Protein abundance in untreated wild-type human hTERT RPE-1 cells (rows 1–222 of 1336)

hTERT RPE-1 is a non-transformed human retinal pigment epithelial cell line immortalised with telomerase and widely used as a model of normal proliferating cells. These wild-type cells were metabolically labelled by SILAC and collected untreated, as the baseline for a time course with the WEE1 kinase inhibitor AZD1775 (adavosertib). WEE1 normally restrains CDK1 and CDK2, and blocking it drives cells into premature mitosis and replication stress.

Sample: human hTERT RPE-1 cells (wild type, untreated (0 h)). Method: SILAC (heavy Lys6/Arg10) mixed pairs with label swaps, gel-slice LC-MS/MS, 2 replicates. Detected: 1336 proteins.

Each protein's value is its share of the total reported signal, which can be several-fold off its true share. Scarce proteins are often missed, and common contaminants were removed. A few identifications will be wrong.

rank	gene name	accession	protein name	abundance (%)
1	VIM	P08670	Vimentin	10
2	ACTB	P60709	Actin, cytoplasmic 1	7.3
3	GAPDH	P04406	Glyceraldehyde-3-phosphate dehydrogenase	5.2
4	ENO1	P06733	Alpha-enolase	3.6
5	PKM	P14618	Pyruvate kinase PKM	3.5
6	H4C1	P62805	Histone H4	3.3
7	HSPA8	P11142	Heat shock cognate 71 kDa protein	2.2
8	RPL5	P46777	Large ribosomal subunit protein uL18	1.8
9	PPIA	P62937	Peptidyl-prolyl cis-trans isomerase A	1.7
10	ANXA2	P07355	Annexin A2	1.6
11	EEF2	P13639	Elongation factor 2	1.4
12	HSP90AB1	P08238	Heat shock protein HSP 90-beta	1.2
13	TKT	P29401	Transketolase	1.2
14	HSPD1	P10809	60 kDa heat shock protein, mitochondrial	1.2
15	EEF1A1	P68104	Elongation factor 1-alpha 1	1
16	MYH9	P35579	Myosin-9	1
17	ANXA1	P04083	Annexin A1	1
18	HSP90AA1	P07900	Heat shock protein HSP 90-alpha	0.98
19	FLNA	P21333	Filamin-A	0.77
20	ALDOA	P04075	Fructose-bisphosphate aldolase A	0.73
21	TPI1	P60174	Triosephosphate isomerase	0.7
22	ANXA5	P08758	Annexin A5	0.61
23	HSPA5	P11021	Endoplasmic reticulum chaperone BiP	0.59
24	EEF1G	P26641	Elongation factor 1-gamma	0.55
25	NCL	P19338	Nucleolin	0.54
26	SERPINH1	P50454	Serpin H1	0.52
27	LDHA	P00338	L-lactate dehydrogenase A chain	0.51
28	VCL	P18206	Vinculin	0.5
29	TUBB	P07437	Tubulin beta chain	0.47
30	HNRNPA2B1	P22626	Heterogeneous nuclear ribonucleoproteins A2/B1	0.46
31	PGK1	P00558	Phosphoglycerate kinase 1	0.45
32	LDHB	P07195	L-lactate dehydrogenase B chain	0.45
33	RPS27A	P62979	Ubiquitin-ribosomal protein eS31 fusion protein	0.43
34	HNRNPA1	P09651	Heterogeneous nuclear ribonucleoprotein A1	0.42
35	PRDX1	Q06830	Peroxiredoxin-1	0.38
36	HSP90B1	P14625	Endoplasmin	0.37
37	RPL4	P36578	Large ribosomal subunit protein uL4	0.37
38	PLEC	Q15149	Plectin	0.36
39	PDIA3	P30101	Protein disulfide-isomerase A3	0.36
40	NPM1	P06748	Nucleophosmin	0.36
41	CTSD	P07339	Cathepsin D	0.33
42	ACTN4	O43707	Alpha-actinin-4	0.33
43	ACTN1	P12814	Alpha-actinin-1	0.33
44	RACK1	P63244	Small ribosomal subunit protein RACK1	0.31
45	PFN1	P07737	Profilin-1	0.31
46	RPSA	P08865	Small ribosomal subunit protein uS2	0.31
47	CLTC	Q00610	Clathrin heavy chain 1	0.3
48	RPS3A	P61247	Small ribosomal subunit protein eS1	0.29
49	HNRNPU	Q00839	Heterogeneous nuclear ribonucleoprotein U	0.29
50	RPS3	P23396	Small ribosomal subunit protein uS3	0.29
51	RPL7	P18124	Large ribosomal subunit protein uL30	0.29
52	ATP5F1B	P06576	ATP synthase F(1) complex subunit beta, mitochondrial	0.28
53	GANAB	Q14697	Neutral alpha-glucosidase AB	0.28
54	PPIB	P23284	Peptidyl-prolyl cis-trans isomerase B	0.27
55	GSTP1	P09211	Glutathione S-transferase P	0.26
56	PGD	P52209	6-phosphogluconate dehydrogenase, decarboxylating	0.26
57	LMNA	P02545	Prelamin-A/C	0.26
58	RPS8	P62241	Small ribosomal subunit protein eS8	0.26
59	RPS13	P62277	Small ribosomal subunit protein uS15	0.26
60	MSN	P26038	Moesin	0.25
61	CCT2	P78371	T-complex protein 1 subunit beta	0.24
62	HSPA9	P38646	Stress-70 protein, mitochondrial	0.24
63	GARS1	P41250	Glycine--tRNA ligase	0.24
64	RPLP0	P05388	Large ribosomal subunit protein uL10	0.24
65	#CONTAM#ENSEMBL:ENSBTAP00000024146	#CONTAM#ENSEMBL:ENSBTAP00000024146	(Bos taurus) similar to alpha-2-macroglobulin isoform 1	0.23
66	YWHAZ	P63104	14-3-3 protein zeta/delta	0.23
67	RPS16	P62249	Small ribosomal subunit protein uS9	0.22
68	VCP	P55072	Transitional endoplasmic reticulum ATPase	0.22
69	RPL10A	P62906	Large ribosomal subunit protein uL1	0.22
70	FLNB	O75369	Filamin-B	0.22
71	KRT18	P05783	Keratin, type I cytoskeletal 18	0.22
72	EIF3A	Q14152	Eukaryotic translation initiation factor 3 subunit A	0.22
73	FASN	P49327	Fatty acid synthase	0.22
74	HNRNPK	P61978	Heterogeneous nuclear ribonucleoprotein K	0.21
75	XRCC6	P12956	X-ray repair cross-complementing protein 6	0.21
76	ATP5F1A	P25705	ATP synthase F(1) complex subunit alpha, mitochondrial	0.21
77	RPL7A	P62424	Large ribosomal subunit protein eL8	0.21
78	EIF4A1	P60842	Eukaryotic initiation factor 4A-I	0.21
79	RAN	P62826	GTP-binding nuclear protein Ran	0.21
80	PGAM1	P18669	Phosphoglycerate mutase 1	0.2
81	MDH2	P40926	Malate dehydrogenase, mitochondrial	0.19
82	PFKP	Q01813	ATP-dependent 6-phosphofructokinase, platelet type	0.19
83	RPL13	P26373	Large ribosomal subunit protein eL13	0.19
84	TLN1	Q9Y490	Talin-1	0.19
85	RPS11	P62280	Small ribosomal subunit protein uS17	0.18
86	XRCC5	P13010	X-ray repair cross-complementing protein 5	0.18
87	UBA1	P22314	Ubiquitin-like modifier-activating enzyme 1	0.18
88	RPS15A	P62244	Small ribosomal subunit protein uS8	0.18
89	RPS18	P62269	Small ribosomal subunit protein uS13	0.18
90	CALR	P27797	Calreticulin	0.18
91	HNRNPC	P07910	Heterogeneous nuclear ribonucleoproteins C1/C2	0.18
92	RPL8	P62917	Large ribosomal subunit protein uL2	0.18
93	RPS4X	P62701	Small ribosomal subunit protein eS4, X isoform	0.17
94	IMPDH2	P12268	Inosine-5'-monophosphate dehydrogenase 2	0.17
95	RPS6	P62753	Small ribosomal subunit protein eS6	0.17
96	DYNC1H1	Q14204	Cytoplasmic dynein 1 heavy chain 1	0.17
97	RPS17	P08708	Small ribosomal subunit protein eS17	0.16
98	RPL10	P27635	Large ribosomal subunit protein uL16	0.16
99	RPS7	P62081	Small ribosomal subunit protein eS7	0.16
100	PHB2	Q99623	Prohibitin-2	0.16
101	EIF4B	P23588	Eukaryotic translation initiation factor 4B	0.16
102	RPL3	P39023	Large ribosomal subunit protein uL3	0.16
103	DDX21	Q9NR30	Nucleolar RNA helicase 2	0.16
104	AHNAK	Q09666	Neuroblast differentiation-associated protein AHNAK	0.16
105	YWHAE	P62258	14-3-3 protein epsilon	0.15
106	CCT4	P50991	T-complex protein 1 subunit delta	0.15
107	CCT8	P50990	T-complex protein 1 subunit theta	0.15
108	RPL27	P61353	Large ribosomal subunit protein eL27	0.15
109	H2AC6	Q93077	Histone H2A type 1-C	0.15
110	RPL9	P32969	Large ribosomal subunit protein uL6	0.14
111	RPL18A	Q02543	Large ribosomal subunit protein eL20	0.14
112	RPL12	P30050	Large ribosomal subunit protein uL11	0.14
113	G6PD	P11413	Glucose-6-phosphate 1-dehydrogenase	0.14
114	TUFM	P49411	Elongation factor Tu, mitochondrial	0.14
115	HSPH1	Q92598	Heat shock protein 105 kDa	0.14
116	CCT6A	P40227	T-complex protein 1 subunit zeta	0.14
117	RPL14	P50914	Large ribosomal subunit protein eL14	0.14
118	RPL17	P18621	Large ribosomal subunit protein uL22	0.13
119	MTHFD1	P11586	C-1-tetrahydrofolate synthase, cytoplasmic	0.13
120	GOT2	P00505	Aspartate aminotransferase, mitochondrial	0.13
121	TALDO1	P37837	Transaldolase	0.13
122	TUBB4B	P68371	Tubulin beta-4B chain	0.13
123	PDIA6	Q15084	Protein disulfide-isomerase A6	0.13
124	RPL22	P35268	Large ribosomal subunit protein eL22	0.13
125	PABPC1	P11940	Polyadenylate-binding protein 1	0.13
126	CCT3	P49368	T-complex protein 1 subunit gamma	0.13
127	RTN4	Q9NQC3	Reticulon-4	0.13
128	PRKDC	P78527	DNA-dependent protein kinase catalytic subunit	0.13
129	MYBBP1A	Q9BQG0	Myb-binding protein 1A	0.13
130	H1-3	P16402	Histone H1.3	0.12
131	RPS19	P39019	Small ribosomal subunit protein eS19	0.12
132	EEF1D	P29692	Elongation factor 1-delta	0.12
133	CCT7	Q99832	T-complex protein 1 subunit eta	0.12
134	RPS2	P15880	Small ribosomal subunit protein uS5	0.12
135	PSMD2	Q13200	26S proteasome non-ATPase regulatory subunit 2	0.12
136	HNRNPM	P52272	Heterogeneous nuclear ribonucleoprotein M	0.12
137	ACLY	P53396	ATP-citrate synthase	0.12
138	NONO	Q15233	Non-POU domain-containing octamer-binding protein	0.11
139	TFRC	P02786	Transferrin receptor protein 1	0.11
140	RPL11	P62913	Large ribosomal subunit protein uL5	0.11
141	RPS26	P62854	Small ribosomal subunit protein eS26	0.11
142	GSTO1	P78417	Glutathione S-transferase omega-1	0.11
143	RPL15	P61313	Large ribosomal subunit protein eL15	0.11
144	CCT5	P48643	T-complex protein 1 subunit epsilon	0.11
145	TUBB3	Q13509	Tubulin beta-3 chain	0.11
146	DDX3X	O00571	ATP-dependent RNA helicase DDX3X	0.1
147	KPNB1	Q14974	Importin subunit beta-1	0.1
148	SND1	Q7KZF4	Staphylococcal nuclease domain-containing protein 1	0.1
149	RPS14	P62263	Small ribosomal subunit protein uS11	0.1
150	RPN1	P04843	Dolichyl-diphosphooligosaccharide--protein glycosyltransferase subunit 1	0.1
151	GPI	P06744	Glucose-6-phosphate isomerase	0.1
152	SFPQ	P23246	Splicing factor, proline- and glutamine-rich	0.1
153	P4HB	P07237	Protein disulfide-isomerase	0.1
154	DHX15	O43143	ATP-dependent RNA helicase DHX15	0.1
155	AHCY	P23526	Adenosylhomocysteinase	0.1
156	PHB1	P35232	Prohibitin 1	0.1
157	RPS9	P46781	Small ribosomal subunit protein uS4	0.099
158	VDAC2	P45880	Non-selective voltage-gated ion channel VDAC2	0.097
159	RPS20	P60866	Small ribosomal subunit protein uS10	0.097
160	CLIC1	O00299	Chloride intracellular channel protein 1	0.097
161	RPL31	P62899	Large ribosomal subunit protein eL31	0.096
162	RPL21	P46778	Large ribosomal subunit protein eL21	0.095
163	PPA1	Q15181	Inorganic pyrophosphatase	0.094
164	RPL24	P83731	Large ribosomal subunit protein eL24	0.093
165	CAP1	Q01518	Adenylyl cyclase-associated protein 1	0.092
166	IQGAP1	P46940	Ras GTPase-activating-like protein IQGAP1	0.09
167	ANXA6	P08133	Annexin A6	0.089
168	SPTAN1	Q13813	Spectrin alpha chain, non-erythrocytic 1	0.089
169	DDX5	P17844	Probable ATP-dependent RNA helicase DDX5	0.089
170	ATIC	P31939	Bifunctional purine biosynthesis protein ATIC	0.088
171	SPTBN1	Q01082	Spectrin beta chain, non-erythrocytic 1	0.088
172	SHMT2	P34897	Serine hydroxymethyltransferase, mitochondrial	0.087
173	YWHAB	P31946	14-3-3 protein beta/alpha	0.087
174	FSCN1	Q16658	Fascin	0.087
175	RPL13A	P40429	Large ribosomal subunit protein uL13	0.086
176	TCP1	P17987	T-complex protein 1 subunit alpha	0.085
177	CS	O75390	Citrate synthase, mitochondrial	0.084
178	MYOF	Q9NZM1	Myoferlin	0.084
179	ALDH18A1	P54886	Delta-1-pyrroline-5-carboxylate synthase	0.082
180	CSE1L	P55060	Exportin-2	0.082
181	HSPB1	P04792	Heat shock protein beta-1	0.081
182	HDLBP	Q00341	Vigilin	0.08
183	RPL23A	P62750	Large ribosomal subunit protein uL23	0.08
184	EZR	P15311	Ezrin	0.08
185	EIF3C	Q99613	Eukaryotic translation initiation factor 3 subunit C	0.08
186	OAT	P04181	Ornithine aminotransferase, mitochondrial	0.079
187	WDR1	O75083	WD repeat-containing protein 1	0.078
188	PSMD11	O00231	26S proteasome non-ATPase regulatory subunit 11	0.078
189	PHGDH	O43175	D-3-phosphoglycerate dehydrogenase	0.077
190	LRPPRC	P42704	Leucine-rich PPR motif-containing protein, mitochondrial	0.077
191	ILF3	Q12906	Interleukin enhancer-binding factor 3	0.077
192	STIP1	P31948	Stress-induced-phosphoprotein 1	0.077
193	DHX9	Q08211	ATP-dependent RNA helicase A	0.077
194	RPL27A	P46776	Large ribosomal subunit protein uL15	0.075
195	DPYSL2	Q16555	Dihydropyrimidinase-related protein 2	0.074
196	RPS10	P46783	Small ribosomal subunit protein eS10	0.074
197	GDI2	P50395	Rab GDP dissociation inhibitor beta	0.074
198	NAP1L1	P55209	Nucleosome assembly protein 1-like 1	0.074
199	NQO1	P15559	NAD(P)H dehydrogenase [quinone] 1	0.073
200	CANX	P27824	Calnexin	0.073
201	CFL1	P23528	Cofilin-1	0.073
202	RAB7A	P51149	Ras-related protein Rab-7a	0.073
203	IPO5	O00410	Importin-5	0.072
204	SERPINB2	P05120	Plasminogen activator inhibitor 2	0.072
205	KRT8	P05787	Keratin, type II cytoskeletal 8	0.072
206	HSPA1B	P0DMV9	Heat shock 70 kDa protein 1B	0.071
207	MATR3	P43243	Matrin-3	0.071
208	EIF3B	P55884	Eukaryotic translation initiation factor 3 subunit B	0.07
209	SSB	P05455	Lupus La protein	0.07
210	RARS1	P54136	Arginine--tRNA ligase, cytoplasmic	0.07
211	RPL30	P62888	Large ribosomal subunit protein eL30	0.07
212	RPS23	P62266	Small ribosomal subunit protein uS12	0.07
213	RPL38	P63173	Large ribosomal subunit protein eL38	0.07
214	RPL23	P62829	Large ribosomal subunit protein uL14	0.07
215	HNRNPA3	P51991	Heterogeneous nuclear ribonucleoprotein A3	0.069
216	ILF2	Q12905	Interleukin enhancer-binding factor 2	0.069
217	AKR1B1	P15121	Aldo-keto reductase family 1 member B1	0.069
218	EIF2S1	P05198	Eukaryotic translation initiation factor 2 subunit 1	0.068
219	EHD1	Q9H4M9	EH domain-containing protein 1	0.068
220	RPS25	P62851	Small ribosomal subunit protein eS25	0.068
221	MAT2A	P31153	S-adenosylmethionine synthase isoform type-2	0.065
222	VDAC1	P21796	Non-selective voltage-gated ion channel VDAC1	0.064

Vimentin heads the list, followed by cytoplasmic actin and a run of glycolytic enzymes (GAPDH, enolase, pyruvate kinase, aldolase, triosephosphate isomerase, lactate dehydrogenase, phosphoglycerate kinase). This fits the mesenchymal-like, highly glycolytic character of cultured RPE-1 cells. Annexins A1, A2 and A5, filamin-A and the collagen chaperone serpin H1 also rank high, as expected for an adherent cell that makes its own matrix.